## Trip6 – Thyroid hormone receptor interactor 6, Rattus norvegicus

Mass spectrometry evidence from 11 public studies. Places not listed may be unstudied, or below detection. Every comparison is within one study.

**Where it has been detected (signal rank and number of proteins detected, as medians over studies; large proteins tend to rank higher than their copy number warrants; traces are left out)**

• bone marrow mesenchymal stromal cells | rank 1000 of 7300 (1 study)
• glomerulus | rank 1600 of 6200 (1 study)
• Sertoli cells | rank 1400 of 4400 (1 study)
• astrocytes | rank 1500 of 3700 (1 study)
• heart primordium | rank 2700 of 7200 (1 study)
• lung | rank 2900 of 7600 (2 studies, 2600 to 3200)
• kidney tubules | rank 2700 of 5900 (1 study)
• primitive heart tube | rank 3300 of 7100 (1 study)
• heart | rank 4300 of 6500 (2 studies, 4000 to 4500)
• kidney | rank 4700 of 7600 (2 studies)

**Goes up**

• neonatal rat ventricular myocytes in culture; Tbx18 transduction vs GFP transduction: 1.6× (n=5)

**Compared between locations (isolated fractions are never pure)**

• Rattus norvegicus; tubules vs glomeruli, after ex vivo perifusion: 2.3× lower (n=3)
• Rattus norvegicus; lung vs kidney: 2× higher (n=4)